# ssuE (FMN reductase (NADPH)) in Pseudomonas putida [Q88R97]

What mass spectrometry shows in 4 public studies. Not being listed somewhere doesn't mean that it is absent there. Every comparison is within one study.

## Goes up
Pseudomonas putida KT2440 wild-type strain cultures; glucose with acetate vs glucose alone: 3.6× (n=3)
cells of engineered Pseudomonas putida KT2440 strains; high sugar mixture vs glucose minimal medium, evolved strain LSM1: 8.1× (n=4)

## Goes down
Pseudomonas putida KT2440 strain HGL0640 cultured in M9 glucose medium; isoprenol vs no isoprenol: 3.2× (n=3)
Pseudomonas putida KT2440 engineered strain 2595; 24 h vs 8 h in deepwell plates: quantified only in deepwell 8 h (n=3)
Pseudomonas putida KT2440 engineered strain 2595; 48 h vs 8 h in tubes: quantified only in tube 8 h (n=3)